# Protein content of human IDH-wildtype glioblastoma tumor tissue (FFPE) [1-491 of 6393]

Tumor-rich regions were scraped from formalin-fixed, paraffin-embedded sections of IDH-wildtype glioblastoma resected from patients who later proved to be short- or long-term survivors after standard radiotherapy with temozolomide. Proteins were extracted after paraffin removal, digested with trypsin and quantified by label-free data-independent acquisition mass spectrometry. IDH-wildtype glioblastoma is the most common and aggressive malignant primary brain tumor in adults.

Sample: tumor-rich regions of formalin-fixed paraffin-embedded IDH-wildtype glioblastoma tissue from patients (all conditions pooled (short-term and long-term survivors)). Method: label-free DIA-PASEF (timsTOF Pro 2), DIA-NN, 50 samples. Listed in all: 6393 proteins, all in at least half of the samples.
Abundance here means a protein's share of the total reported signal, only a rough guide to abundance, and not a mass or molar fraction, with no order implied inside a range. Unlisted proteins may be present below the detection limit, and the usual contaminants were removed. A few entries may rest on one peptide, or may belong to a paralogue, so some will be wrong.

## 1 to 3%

| gene | description |
| --- | --- |
| ALB | Albumin |
| FGB | Fibrinogen beta chain |
| GFAP | Glial fibrillary acidic protein |
| HBB | Hemoglobin subunit beta |
| HIST1H4A |  |
| VIM | Vimentin |

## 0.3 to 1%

ANXA5
ATP5A1
ATP5B
CD44
CKB
CLTC
DPYSL2
ENO1
FGA
FN1
FTL
GAPDH
HBA1
HSPA8
IGKC
LGALS3
PFN1
PGK1
PHGDH
PKM
PPIA
TPI1
TUBB

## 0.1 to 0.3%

ALDOA
ANXA1
ANXA2
ANXA6
APOA1
AQP4
ARHGDIA
ATP1B1
BLVRB
CA1
CANX
CFL1
CLU
CNDP2
CNP
COL1A2
COL6A3
CRYAB
CS
CTSD
CYB5R3
DPYSL3
EEF1G
EEF2
FABP5
FGG
FLNA
FSCN1
FTH1
GANAB
GDI1
GDI2
GNAI2
GOT2
GSN
H1F0
HBD
HIST1H1B
HK1
HNRNPA2B1
HNRNPC
HNRNPK
HNRNPM
HP
HSP90AB1
HSP90B1
HSPA5
HSPA9
HSPB1
HSPE1
IGHG1
KPNB1
LAP3
LDHA
LDHB
LGALS1
LIMA1
LMNA
MAOB
MAPK1
MBP
MDH2
MSN
MT-CO2
MYH9
NCL
NES
P4HB
PAFAH1B2
PAFAH1B3
PARK7
PDIA3
PDIA6
PEBP1
PGLS
PHB
PLEC
PLP1
PPIB
PRDX1
PRDX2
PRDX5
PRDX6
RAB10
RPL12
RPL13
RPL27A
RPL6
RPS16
RPS18
RPS20
RPS28
RTN4
S100A6
S100B
SERPINA1
SERPINA3
SLC4A1
SOD2
SPTAN1
SPTBN1
TAGLN2
TF
TGFBI
TKT
TNC
TUBA4A
TUBB2A
TUBB2B
TUBB4B
TUFM
UBA1
UCHL1
VAT1
VTN
YWHAE
YWHAG

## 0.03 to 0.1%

2022-09-02
2022-09-07
2022-09-08
2022-09-09
A2M
AARS
ABI2
ACAT1
ACO2
ACTN1
ACTN4
ACTR2
ACTR3
ADD1
AGRN
AHCY
AHNAK
AK3
AKR1A1
AKR1B1
ALDH2
ALDH5A1
ALDH6A1
ALDH7A1
ALDH9A1
ALDOC
ALYREF
ANK2
ANP32A
AP2A1
AP2M1
AP2S1
APMAP
APOA4
APOD
APOE
APRT
ARF4
ARHGAP1
ARL6IP5
ARPC3
ASNA1
ATP1A1
ATP5L
ATP5O
ATP6V1A
ATP6V1B2
AVIL
AZU1
BCAN
BIN1
BLVRA
BSG
BUB3
C1QBP
C3
CA2
CA3
CALR
CAMK2D
CAND1
CAPG
CAPZA1
CAPZA2
CAPZB
CAT
CBR1
CBR3
CCT2
CCT4
CCT5
CCT6A
CCT8
CD9
CDC42
CDH2
CHI3L1
CKAP4
CLIC1
CMPK1
CNN3
CNTN1
COL1A1
COL4A2
COL6A1
COL6A2
COPA
CORO1A
COX5B
COX6B1
COX6C
CPNE1
CPNE3
CRMP1
CROCC
CSRP1
CST3
CTSB
CTSG
CUTA
CYC1
CYCS
DBI
DCLK1
DDAH1
DDOST
DDT
DDX3X
DECR1
DHX9
DLD
DSTN
DYNC1H1
EEF1A2
EEF1D
EGFR
EIF4A1
EIF4G1
EIF4H
ENO2
EPHX1
ERGIC1
ETFB
EZR
FARSB
FASN
FAU
FLNC
G3BP1
GBAS
GLUL
GNAI3
GNAO1
GNAQ
GNAS
GNB2L1
GNG12
GPI
GPS1
GPX1
GRHPR
GSTO1
GSTP1
HADHA
HADHB
HBA2
HEPACAM
HINT1
HNRNPA1
HNRNPD
HNRNPR
HNRNPU
HP1BP3
HPX
HSD17B10
HSD17B4
HSP90AA1
HSP90AB2P
HSPA1A
HSPD1
HSPG2
HYOU1
IDH1
IDH2
IGHA1
IGHG2
IGHG4
IGHM
ILF2
ILF3
ILK
IMMT
INA
IQGAP1
ITIH2
KATNAL2
KCTD12
KHSRP
LAMC1
LANCL1
LASP1
LMNB1
LMNB2
LTF
LYZ
MAP1B
MAP2
MAP4
MATR3
MDH1
MGST2
MLEC
MOG
MOGS
MPO
MTHFD1
MYEF2
MYL6
NAGK
NAP1L1
NCAM1
NCOR1
NDUFS3
NDUFV2
NEFL
NID2
NONO
NPEPPS
NUP155
ORM1
PAICS
PARP1
PCMT1
PDIA4
PEA15
PFKM
PFN2
PGD
PGM1
PHB2
PLIN3
PON2
PPP2R1A
PRAF2
PRDX3
PRKAR2A
PRKCSH
PRKDC
PSAP
PSMA1
PSMB2
PSMC1
PSMC3
PSMD11
PTBP1
PTPLAD1
PYGB
QDPR
QKI
RAB4A
RAB5C
RAB6A
RAB7A
RAC1
RAN
RNH1
RPA3
RPL10A
RPL11
RPL14
RPL15
RPL18
RPL23A
RPL27
RPL31
RPL34
RPL35A
RPL4
RPL7
RPL7A
RPL8
RPLP1
RPLP2
RPN1
RPN2
RPS10
RPS11
RPS13
RPS14
RPS15A
RPS2
RPS25
RPS3
RPS3A
RPS4X
RPS6
RPS7
RPS9
S100A9
SARS
SCARB2
SCRN1
SEC22B
SERPINB6
SERPINH1
SET
SF3B1
SFPQ
SFXN1
SHMT2
SLC1A3
SLC25A3
SLC2A1
SND1
SNRPD3
SNRPE
SPARC
SPATA5L1
SRI
SRRT
SRSF1
SSBP1
SSR1
STIP1
STOM
STOML2
STT3A
STXBP1
SUB1
SYNCRIP
TAGLN
TALDO1
TARS
TBCA
TCP1
THY1
TLN1
TMED10
TMEM109
TMPO
TPM3
TPM4
TPP1
TRAP1
TRIM28
TTR
TUBB3
TUBB4A
TUBB6
TXNDC5
UQCRC1
USP5
VARS
VCL
VCP
VDAC1
VDAC2
VPS35
WDR1
XPNPEP3
XRCC5
XRCC6
YWHAH
YWHAZ
ZYX

Astrocytic intermediate filaments lead the list, with glial fibrillary acidic protein above vimentin, and glycolytic enzymes, CD44 and the serine-synthesis enzyme PHGDH also rank high. Hemoglobin, albumin, fibrinogen and immunoglobulin chains reflect blood in these highly vascular, often hemorrhagic tumors. Myelin basic protein and myelin proteolipid protein indicate that some infiltrated normal brain is included in the dissected regions.